## Aminodeoxyfutalosine synthase (mqnE) in Streptomyces albus [D6B6F4]

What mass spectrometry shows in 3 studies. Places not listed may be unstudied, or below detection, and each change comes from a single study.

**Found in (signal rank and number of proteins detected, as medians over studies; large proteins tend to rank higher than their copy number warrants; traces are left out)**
  cultured cells [no. 680 of 1700 (3 studies, 420 to 1300)]

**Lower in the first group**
  Streptomyces albus cells | engineered strain QD31 vs control strain | 4.6x (n=3)
  Streptomyces albus cultures grown in test tubes for 1 day | 1 copy of CYP119 vs control strain without CYP119 | 1.6x (n=6)
  Streptomyces albus cultures grown in test tubes for 1 day | 3 copies of CYP119 vs control strain without CYP119 | 1.5x (n=6)